== LSAMP – Limbic system-associated membrane protein, Homo sapiens [Q13449] ==

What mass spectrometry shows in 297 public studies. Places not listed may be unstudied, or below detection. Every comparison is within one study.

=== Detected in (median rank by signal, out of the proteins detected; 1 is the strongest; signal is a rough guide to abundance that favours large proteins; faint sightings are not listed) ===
- motor cortex  rank 130 of 3000 (1 study)
- entorhinal cortex  rank 170 of 4800 (1 study)
- CA1 region of hippocampus  rank 210 of 5300 (1 study)
- perirhinal cortex  rank 220 of 4900 (1 study)
- hippocampus  rank 240 of 4100 (4 studies, 140 to 270)
- cerebrospinal fluid  rank 110 of 720 (32 studies, middle half 89 to 130)
- semen  rank 110 of 720 (1 study)
- cerebral cortex  rank 290 of 4600 (6 studies, 240 to 510)
- temporal cortex  rank 300 of 4800 (2 studies, 290 to 320)
- lens  rank 140 of 880 (2 studies, 110 to 160)
- hippocampal graft (Homo sapiens with Mus musculus)  rank 400 of 7600 (1 study)
- substantia nigra  rank 300 of 3200 (4 studies, 130 to 470)
- brainstem  rank 360 of 4000 (1 study)
- dorsolateral prefrontal cortex  rank 320 of 2800 (1 study)
- frontal cortex  rank 360 of 3500 (6 studies, 250 to 470)
- iPSC-derived midbrain dopaminergic neurons  rank 500 of 6800 (2 studies, 430 to 570)
- seminal plasma  rank 75 of 140 (1 study)
- cerebellum  rank 380 of 3700 (5 studies, 160 to 540)
- retina  rank 420 of 4100 (2 studies, 320 to 510)
- high-grade glioma  rank 410 of 3500 (2 studies, 380 to 440)
- premotor cortex  rank 430 of 3700 (1 study)
- occipital cortex  rank 470 of 3800 (1 study)
- parietal cortex  rank 480 of 3700 (1 study)
- brain  rank 530 of 4500 (4 studies, 190 to 680)
- temporal lobe  rank 500 of 3800 (1 study)
- olfactory bulb  rank 470 of 3000 (2 studies, 230 to 710)
- subplate  rank 250 of 830 (1 study)
- white matter  rank 410 of 2000 (6 studies, 280 to 470)
- aqueous humor  rank 270 of 740 (6 studies, 110 to 320)
- vitreous humor  rank 250 of 600 (4 studies, 92 to 270)
- prefrontal cortex  rank 410 of 1600 (3 studies, 330 to 530)
- middle temporal gyrus  rank 580 of 3200 (1 study)
- striatum  rank 300 of 840 (1 study)
- cerebral organoids  rank 820 of 6100 (7 studies, 320 to 2300)
- spinal cord  rank 300 of 820 (1 study)
- iPSC-derived cardioids  rank 720 of 4600 (1 study)
- sensorimotor cortex  rank 630 of 3200 (1 study)
- blood plasma  rank 320 of 840 (3 studies, 300 to 480)
- DAOY cells  rank 960 of 7000 (1 study)
- cortical organoids  rank 850 of 4900 (4 studies, 520 to 1300)
- iPSC-derived neural cells  rank 1100 of 8300 (1 study)
- iPSC-derived neurons  rank 1000 of 6900 (5 studies, 320 to 4800)
- pluripotent stem cell-derived neurons  rank 810 of 4100 (1 study)
- midbrain organoids  rank 860 of 4400 (2 studies, 590 to 1100)
- dentate gyrus  rank 920 of 4900 (1 study)
- iPSC-derived dopaminergic neurons  rank 1200 of 8800 (1 study)
- brain organoids (Homo sapiens with Oropouche virus)  rank 1000 of 5200 (1 study)
- cerebellar cortex  rank 540 of 1500 (1 study)
- amygdala  rank 590 of 1700 (1 study)
- amniotic fluid  rank 610 of 1700 (2 studies, 510 to 700)
- blood serum  rank 330 of 520 (1 study)
- iris  rank 820 of 2800 (1 study)
- iPSC-derived neuronal cells  rank 1400 of 7600 (1 study)
- urine  rank 690 of 1700 (8 studies, middle half 540 to 840)
- iPSC-derived cortical neurons  rank 1300 of 5500 (2 studies, 720 to 1800)
- glioblastoma  rank 840 of 2300 (5 studies, 270 to 6100)
- tear fluid  rank 860 of 2400 (3 studies, 630 to 970)
- choroid plexus organoids  rank 1400 of 6300 (1 study)
- stem cell-derived islets  rank 1200 of 4700 (1 study)
- epiretinal membrane  rank 630 of 1200 (1 study)
- meninges  rank 920 of 2400 (1 study)
- A673 cells  rank 1500 of 6300 (1 study)
- medial ganglionic eminence  rank 520 of 760 (1 study)
- KCNR cells  rank 1800 of 8700 (1 study)
- cerebellar white matter  rank 580 of 890 (1 study)
- craniopharyngioma  rank 1200 of 3600 (1 study)
- IMR-90 cells  rank 1800 of 7500 (1 study)
- bone marrow plasma cells  rank 1100 of 2800 (1 study)
- induced neurons  rank 1600 of 5900 (5 studies, 700 to 2700)
- medulla oblongata  rank 1200 of 2900 (1 study)
- medulloblastoma tumor  rank 2100 of 8300 (1 study)
- colon submucosa/wall  rank 1300 of 3000 (1 study)
- glioma stem cells  rank 2200 of 8500 (2 studies, 1500 to 2800)
- trigeminal ganglion  rank 1200 of 2300 (1 study)
- cortical neurons  rank 1100 of 2200 (1 study)
- pheochromocytoma cells  rank 1600 of 3600 (1 study)
- pancreatic stroma  rank 1200 of 2000 (1 study)
- glioblastoma stem cells  rank 1300 of 2500 (1 study)
- dermal fibroblasts  rank 2100 of 5900 (3 studies, 1500 to 4000)
- Purkinje cells  rank 1600 of 3400 (1 study)
- neural stem cells  rank 2500 of 8400 (2 studies, 2400 to 2600)
- COR-L24 cells  rank 2600 of 8500 (1 study)
- prostate  rank 1400 of 2500 (1 study)
- pancreatic islets  rank 2100 of 5200 (2 studies, 1900 to 2300)
- SK-N-SH cells  rank 1700 of 3300 (1 study)
- Ewing sarcoma xenograft tumors (Homo sapiens with Mus musculus)  rank 2200 of 5600 (1 study)
- uterine fluid  rank 1500 of 2400 (1 study)
- bile duct  rank 2100 of 4600 (1 study)
- TT cells  rank 2800 of 8100 (1 study)
- thoracic aorta  rank 2600 of 6800 (1 study)
- skin fibroblasts  rank 2700 of 7300 (2 studies, 1500 to 4000)
- glioblastoma primary cells  rank 1800 of 3200 (1 study)
- SK-N-SH cells (Homo sapiens with Japanese encephalitis virus)  rank 1900 of 3200 (1 study)
- brainstem organoids  rank 1900 of 3000 (1 study)
- SK-N-SH cells (Homo sapiens with West Nile virus)  rank 2000 of 3200 (1 study)
- frontal lobe  rank 1900 of 3000 (1 study)
- SH-SY5Y cells  rank 3000 of 7300 (8 studies, middle half 2200 to 3500)
- iPSC-derived astrocytes  rank 3000 of 6800 (4 studies, 490 to 3500)
- mitral valve  rank 2000 of 3000 (1 study)
- Mast97 cells  rank 3400 of 8700 (1 study)
- embryoid bodies  rank 3200 of 7200 (1 study)
- stem cell-derived cardiomyocyte aggregates  rank 2400 of 4000 (1 study)
- KBM-7 cells  rank 3300 of 7500 (1 study)
- lung  rank 2600 of 4600 (6 studies, 870 to 4800)
- MAST109 cells  rank 3500 of 8700 (1 study)
- SK-N-BE(2) cells  rank 3100 of 6600 (2 studies, 3000 to 3200)
- pancreatic tumor  rank 3500 of 8200 (2 studies, 3400 to 3600)
- cardiac organoids  rank 3200 of 6600 (1 study)
- differentiated neural progenitor cells  rank 3000 of 5900 (1 study)
- anterior lens capsule  rank 2900 of 5500 (1 study)
- diffuse intrinsic pontine glioma cells  rank 2300 of 3300 (1 study)
- kidney organoids  rank 2400 of 3500 (1 study)
- medulloblastoma  rank 3500 of 7700 (2 studies, 2000 to 5000)
- colorectal tumor  rank 4200 of 10000 (1 study)
- WM239A cells  rank 3600 of 7200 (1 study)
- telencephalic organoids  rank 3200 of 5900 (1 study)
- aortic valve  rank 2600 of 3800 (1 study)
- tonsil  rank 3000 of 5000 (1 study)
- Merkel cell carcinoma xenograft tumor (Homo sapiens with Mus musculus)  rank 4500 of 11000 (1 study)
- dental pulp stem cells  rank 2900 of 4400 (1 study)
- pancreatic neuroendocrine neoplasm  rank 3700 of 7000 (1 study)
- cultured adipocytes  rank 3500 of 6000 (1 study)
- adrenal gland  rank 3800 of 6900 (2 studies, 3600 to 4000)
- Jurkat cells  rank 3700 of 6500 (3 studies, 3500 to 4200)
- skin  rank 3200 of 4800 (1 study)
- BT-549 cells  rank 4100 of 7500 (1 study)
- sperm  rank 3600 of 5600 (2 studies, 1400 to 5700)
- Hep3B2.1-7 cells  rank 3900 of 6600 (1 study)
- proximal tubular epithelial cells  rank 3800 of 6400 (1 study)
- iPSC-derived midbrain progenitor cells  rank 4000 of 6700 (1 study)
- foreskin fibroblasts  rank 4300 of 7200 (1 study)
- exocrine pancreas parenchyma  rank 3900 of 5900 (1 study)
- iPSC-derived cardiac cells  rank 4200 of 6800 (1 study)
- lentoid bodies  rank 4800 of 8700 (1 study)
- GSC456 glioblastoma stem cells  rank 4300 of 7000 (1 study)
- SK-N-BE(2) cells (Homo sapiens with Human alphaherpesvirus 3)  rank 3900 of 5600 (1 study)
- iPSC-derived cardiomyocytes  rank 4900 of 8800 (2 studies, 3300 to 6500)
- induced pluripotent stem cells  rank 4200 of 6300 (2 studies, 2000 to 6400)
- iPSC-derived retinal pigment epithelium  rank 4900 of 7600 (1 study)
- NB1 cells  rank 5200 of 8300 (2 studies, 3700 to 6700)
- retinal pigment epithelium  rank 4800 of 7100 (1 study)
- melanoma  rank 5000 of 7300 (1 study)

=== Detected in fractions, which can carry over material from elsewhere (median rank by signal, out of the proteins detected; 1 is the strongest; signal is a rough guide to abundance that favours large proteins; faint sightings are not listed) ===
- SH-SY5Y cells, cell surface  rank 21 of 2300 (1 study)
- lens, urea-insoluble fraction  rank 28 of 400 (1 study)
- hippocampus, RIPA buffer extract  rank 110 of 4200 (1 study)
- CD138+ myeloma plasma cells, cell surface  rank 33 of 330 (1 study)
- cerebrospinal fluid, bead-enriched fraction  rank 70 of 880 (1 study)
- middle frontal gyrus, membranes  rank 120 of 1700 (1 study)
- retina, RIPA buffer extract  rank 210 of 4600 (1 study)
- white matter, extracellular vesicles  rank 210 of 3500 (1 study)
- prefrontal cortex, large extracellular vesicles  rank 120 of 1100 (1 study)
- cerebrospinal fluid, depleted of abundant proteins  rank 110 of 750 (3 studies, 46 to 130)
- Brodmann area 39 cortex, sarkosyl-insoluble fraction  rank 140 of 1200 (1 study)
- hippocampus, lysis buffer extract  rank 320 of 4300 (1 study)
- cerebral cortex, synaptosomes  rank 140 of 840 (1 study)
- plasma cells, cell surface  rank 300 of 3500 (1 study)
- brain, sarkosyl-insoluble fraction  rank 250 of 2500 (1 study)
- brain white matter, myelin  rank 360 of 4600 (1 study)
- prefrontal cortex, small extracellular vesicles  rank 120 of 510 (1 study)
- frontal cortex, aggregate-depleted supernatant  rank 220 of 1500 (1 study)
- cerebral cortex, synaptoneurosomes  rank 430 of 5400 (1 study)
- Jurkat cells, SMA-resistant membranes  rank 230 of 1500 (1 study)
- cerebrospinal fluid, extracellular vesicles  rank 220 of 1300 (1 study)
- aqueous humor, depleted of abundant proteins  rank 140 of 530 (1 study)
- Ewing sarcoma xenograft tumors, plasma membrane (Homo sapiens with Mus musculus)  rank 270 of 1800 (1 study)
- L363 cells, cell surface  rank 340 of 3000 (1 study)
- brain, extracellular vesicles  rank 310 of 2400 (2 studies, 280 to 350)
- NCI-H2081 cells, culture medium  rank 240 of 1400 (1 study)
- angular gyrus, sarkosyl-insoluble fraction  rank 560 of 7500 (1 study)
- blood plasma, depleted of abundant proteins  rank 270 of 1300 (4 studies, 120 to 420)
- blood plasma, perchloric acid-soluble fraction  rank 190 of 660 (1 study)
- frontal cortex, extracellular matrix  rank 250 of 900 (1 study)
- NLF cells, plasma membrane  rank 600 of 4300 (1 study)
- neuroblastoma xenograft, plasma membrane  rank 620 of 4400 (1 study)
- NGP cells, plasma membrane  rank 730 of 5500 (1 study)
- cerebral cortex, insoluble fraction  rank 350 of 1200 (1 study)
- iPSC-derived motor neurons, synaptosomes  rank 580 of 3300 (1 study)
- angular gyrus, Sarkosyl-soluble fraction  rank 650 of 4000 (1 study)
- substantia nigra, neuromelanin granules  rank 470 of 1800 (1 study)
- SH-SY5Y cells, plasma membrane  rank 800 of 4600 (1 study)
- spinal cord, synaptoneurosomes  rank 920 of 5500 (1 study)
- retina, lysis buffer extract  rank 830 of 4400 (1 study)
- iPSC-derived astrocytes, culture medium  rank 730 of 3100 (1 study)
- IMR-5 cells, plasma membrane  rank 1000 of 4500 (1 study)
- NB-EBC1 cells, plasma membrane  rank 1200 of 5000 (1 study)
- IMR-90 cells, insoluble fraction  rank 1500 of 7300 (1 study)
- SK-N-BE(2)-C cells, plasma membrane  rank 1300 of 4900 (1 study)
- cerebral cortex, microvessels  rank 1700 of 6100 (1 study)
- IMR-90 cells, soluble fraction  rank 1900 of 7100 (1 study)

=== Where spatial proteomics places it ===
- plasma membrane  HFFF2 cells, fibroblasts, U2OS cells, SGBS preadipocytes, iNeurons, A549 cells

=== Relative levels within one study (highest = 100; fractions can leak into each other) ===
- biliary tract cancer cell lines 100, bone cancer cell lines 66, thyroid cancer cells 46, autonomic ganglia cancer cell lines 32, down to pleura cancer cell lines 4
- embryoid bodies 100, foreskin fibroblasts 59, induced pluripotent stem cells 16
- EBV B lymphoblastoid cells cell surface 100, RS4;11 cells cell surface 1
- COR-L24 cells 100, TT cells 87
- subplate 100, striatum 92, spinal cord 83, cerebral cortex 38, down to medial ganglionic eminence 29

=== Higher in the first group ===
- amniotic fluid supernatant from human fetal pregnancies; myelomeningocele vs healthy fetuses: 1.7-fold (n=18)
- primary human brain astrocytes cultured from healthy cortical tissue; SARS-CoV-2 infection vs mock: 1.5-fold (n=3)
- primary human brain astrocytes cultured from healthy cortical tissue; HIV-1 and SARS-CoV-2 co-infection vs mock: 1.5-fold (n=3)
- human cerebral organoids derived from stem cells; day 25 vs day 0 of differentiation: 2.6-fold (n=4)
- human cerebral organoids derived from stem cells; day 43 vs day 0 of differentiation: 2.2-fold (n=4)
- human cerebral organoids derived from stem cells; day 70 vs day 0 of differentiation: 2.8-fold (n=4)
- human cerebral organoids derived from stem cells; day 120 vs day 0 of differentiation: 3.2-fold (n=4)
- 10-week cortical organoids differentiated from human induced pluripotent stem cells vs human induced pluripotent stem cells (UCLiOO017-A-1 line); cortical organoids (IDMA medium) vs undifferentiated iPSCs: quantified only in IDMA organoid (n=3)
- 10-week cortical organoids differentiated from human induced pluripotent stem cells vs human induced pluripotent stem cells (UCLiOO017-A-1 line); cortical organoids (BrainPhys medium) vs undifferentiated iPSCs: quantified only in BrainPhys organoid (n=3)
- human Daoy medulloblastoma cells; LIN28B siRNA vs non-targeting control siRNA: 1.6-fold (n=3)
- human neural stem cells differentiated in culture for 14 days vs human neural stem cells in culture; 14 days of differentiation (PBS) vs undifferentiated: 3.3-fold (n=3)
- embryoid bodies differentiated from human hi12 iPSCs vs human hi12 induced pluripotent stem cells; embryoid bodies vs iPSCs: 6.1-fold (n=3)
- embryoid bodies differentiated from human H9 embryonic stem cells vs human H9 embryonic stem cells; embryoid body differentiation vs undifferentiated stem cells: 1.6-fold (n=3)
- laser-microdissected hippocampal neurons (CA1 and subiculum) from post-mortem human brain; tangle-bearing neurons from Alzheimer's disease vs control neurons: 1.6-fold (n=11)
- proliferative early-passage human IMR90 lung fibroblasts; DMAG-17 (3 days) vs untreated: 1.8-fold (n=3)
- proliferative early-passage human IMR90 lung fibroblasts; serum starvation (0.01% FBS, 1 day) vs complete medium: 2.4-fold (n=3)
- human hiPSC-derived Ngn2-induced neurons vs human hiPSCs; Ngn2-induced neurons (18 days) vs hiPSCs: 130-fold (n=2)
- H9 human embryonic stem cells differentiating into induced neurons by NGN2 induction; day 1 vs day 0 of neuronal differentiation: 1.5-fold (n=2)
- H9 human embryonic stem cells differentiating into induced neurons by NGN2 induction; day 2 vs day 0 of neuronal differentiation: 1.5-fold (n=2)
- H9 human embryonic stem cells differentiating into induced neurons by NGN2 induction; day 4 vs day 0 of neuronal differentiation: 2.4-fold (n=2)
- H9 human embryonic stem cells differentiating into induced neurons by NGN2 induction; day 6 vs day 0 of neuronal differentiation: 4.9-fold (n=2); this study has 3 more such comparisons
- human iPSC-derived NGN2-induced glial-free excitatory neurons (igNeurons) differentiated from iPSCs; 9 days of differentiation vs undifferentiated iPSCs: 3.4-fold (n=3)
- human iPSC-derived NGN2-induced glial-free excitatory neurons (igNeurons) differentiated from iPSCs; day 15 vs day 9 of differentiation: 1.5-fold (n=3)
- human iPSC-derived NGN2-induced glial-free excitatory neurons (igNeurons) differentiated from iPSCs; day 40 neurons vs undifferentiated iPSCs: 5.7-fold (n=3)
- human iPSC-derived cells carrying doxycycline-inducible NGN2, cultured feeder-free; day 7 of neuronal induction vs undifferentiated iPSCs: 14-fold (n=3)
- human iPSC-derived cells carrying doxycycline-inducible NGN2, cultured feeder-free; day 14 of neuronal induction vs undifferentiated iPSCs: 30-fold (n=3)
- human KOLF2.1J iPSCs differentiated into neurons in culture; day 3 of neuronal differentiation vs undifferentiated iPSCs: 1.9-fold (n=5)
- human KOLF2.1J iPSCs differentiated into neurons in culture; day 7 of neuronal differentiation vs undifferentiated iPSCs: 21-fold (n=5)
- human KOLF2.1J iPSCs differentiated into neurons in culture; day 10 of neuronal differentiation vs undifferentiated iPSCs: 22-fold (n=5)
- human KOLF2.1J iPSCs differentiated into neurons in culture; day 14 of neuronal differentiation vs undifferentiated iPSCs: 30-fold (n=5); this study has 2 more such comparisons
- kidney organoids differentiated from human induced pluripotent stem cells; day 34 vs day 22 of differentiation: 3.1-fold (n=3)
- human LUHMES cells differentiated towards neurons in culture; day 15 of differentiation vs day 0, wild type: quantified only in WT day 15 (n=3)
- human iPSC-derived patterned motor neurons; differentiation time point 10 vs time point 1: 7.1-fold (n=2)
- human ReNcell neural stem cells differentiated into neurons; day 3 vs day 0 of neuronal induction, 2D culture: 2.4-fold (n=2)
- human ReNcell neural stem cells differentiated into neurons; day 8 vs day 0 of neuronal induction, 2D culture: 2.8-fold (n=2)
- human ReNcell neural stem cells differentiated into neurons; day 18 vs day 0 of neuronal induction, 2D culture: 2.1-fold (n=2)
- human ReNcell neural stem cells differentiated into neurons; day 3 vs day 0 of neuronal induction, 3D culture: 1.6-fold (n=2)
- human ReNcell neural stem cells differentiated into neurons; day 8 vs day 0 of neuronal induction, 3D culture: 1.6-fold (n=2)
- human SH-SY5Y neuroblastoma cells; retinoic acid (7 days) vs vehicle: 2-fold (n=3)
- human SH-SY5Y neuroblastoma cells; retinoic acid in 10% FBS for 6 days vs undifferentiated: 3.2-fold (n=3)
- human SH-SY5Y neuroblastoma cells; retinoic acid then retinoic acid plus TPA in 10% FBS for 6 days vs undifferentiated: 2.5-fold (n=3)
- human SH-SY5Y neuroblastoma cells; retinoic acid in 3% FBS for 6 days vs undifferentiated: 2.8-fold (n=3)
- human U251 glioblastoma cells; 10 µM L41 (72 h) vs untreated: 2.4-fold (n=3)
- urine of adult people; CKD stage 3 vs healthy controls: 2.6-fold (n=6)
- tissue-engineered human veins; reconditioning with whole blood vs decellularized: 1.5-fold (n=15)
- human WI-38 fibroblast cells; aging vs control: 2.6-fold

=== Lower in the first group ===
- adrenal gland tissue from children; adrenocortical tumour vs normal adrenal tissue: 2.5-fold (n=32)
- high-abundance-protein-depleted serum from adult humans; COVID-19 patients vs healthy controls: 1.4-fold (n=7)
- brain organoids derived from human induced pluripotent stem cells; prototypic OROV BeAn infection vs mock: 1.5-fold (n=3)
- cerebrospinal fluid from human patients; subarachnoid hemorrhage vs control: 1.8-fold (n=4)
- extracellular vesicles isolated from the interstitium of human colon tissue; colon tumour vs non-tumour mucosa: 6-fold (n=10)
- human induced pluripotent stem cells 201B7 vs human dermal fibroblasts HDF1388 in culture; iPSC 201B7 vs parental dermal fibroblasts: 2.5-fold (n=3)
- decellularized extracellular matrix deposited by iPSC-derived cardiac fibroblasts; pro-fibrotic conditions (no bFGF, higher seeding density) vs control (bFGF): quantified only in Control (n=3)
- lung tissue of non-small cell lung cancer patients; lung tumor vs normal tumor-adjacent tissue: 2.6-fold (n=25)
- human OMM2.5 uveal melanoma cells expressing Cas9 with a doxycycline-inducible CDS2 sgRNA; doxycycline-induced CDS2 knockout vs DMSO vehicle: 1.4-fold (n=3)
- in vitro differentiated human SGBS adipocytes; 10 µM TBBPS vs DMSO (4 days): 3.7-fold (n=4)
- in vitro differentiated human SGBS adipocytes; 10 µM TCBPS vs DMSO (8 days): 2.2-fold (n=4)
- human SK-N-BE2 neuroblastoma cells; VZV infection (48 h) vs uninfected: 1.8-fold (n=12)
- human pluripotent stem cells differentiating into cerebral organoids; 8 days vs 0 min of differentiation: 2.7-fold (n=4)

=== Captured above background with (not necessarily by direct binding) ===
- streptavidin pull-downs from patient-derived glioblastoma culture U3047MG; endocytosed biotinylated capture vs control capture, hypoxia: 28-fold (n=3)
- streptavidin pull-downs from patient-derived glioblastoma culture U3017MG; surface-biotinylated capture vs control capture, hypoxia: 6.6-fold (n=3)

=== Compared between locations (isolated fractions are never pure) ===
- extracellular vesicles isolated by density gradient from postmortem brain tissue of individuals with Alzheimer's disease; density fraction 4 (endo-lysosomal-enriched EVs) vs fraction 1 (plasma membrane-enriched EVs): 2.1-fold lower (n=8)
- extracellular vesicles isolated by density gradient from postmortem brain tissue of individuals with Alzheimer's disease; density fraction 8 vs fraction 1: 2.3-fold lower (n=5)
- cortical brain tissue of healthy adult humans; isolated cerebral vessels vs bulk cortical tissue: 3.9-fold lower (n=4)
- Homo sapiens cerebrospinal fluid; extracellular vesicles vs input CSF: 4.6-fold lower (n=2, technical repeats)
- Homo sapiens extracellular vesicles; cerebrospinal fluid vs blood plasma, medulloblastoma patients: 12-fold higher (n=3)
- Homo sapiens HEK293F cells; nuclear fraction vs cytoplasmic fraction: quantified only in nucleus input (n=4)
- Homo sapiens iPSC-derived cortical neurons; neurites vs somata, wild-type ZNF804A: 1.8-fold higher (n=5)
- extracellular vesicles from conditioned medium of human Jurkat cells; 100,000 g pellet vs 10,000 g pellet: 2.4-fold higher (n=3)
- human neural stem cells; nucleus vs whole cell input: 1.6-fold higher (n=4)
- human neural stem cells; nucleus vs cytosol: 1.7-fold higher (n=4)
- Homo sapiens; islets vs exocrine tissue, non-pregnant: 3.7-fold higher (n=6)
- Homo sapiens cell surface; RS4;11 B-ALL cells vs EBV B lymphoblastoid cells: 40-fold lower (n=3)
- formalin-fixed paraffin-embedded mid-gestation human fetal brain tissue (14-16 gestational weeks); spinal cord vs cerebral cortex: 2.1-fold higher (n=6)
- laser-microdissected formalin-fixed post-mortem human brain tissue; white matter vs cortex in control brain: 1.6-fold lower (n=3)